Title: Plasmodium falciparum PF3D7_1305300, Translational activator GCN1, putative

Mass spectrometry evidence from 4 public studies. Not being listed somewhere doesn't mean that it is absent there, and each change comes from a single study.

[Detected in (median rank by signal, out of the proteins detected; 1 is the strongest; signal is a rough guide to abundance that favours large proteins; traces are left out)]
* asexual blood stage (Plasmodium falciparum with Homo sapiens) [rank 1300 of 5900 (1 study)]
* cultured cells [rank 1100 of 3800 (2 studies, 1000 to 1200)]
* stage V gametocytes [rank 1100 of 2300 (1 study)]
* gametocytes [rank 1800 of 4300 (1 study)]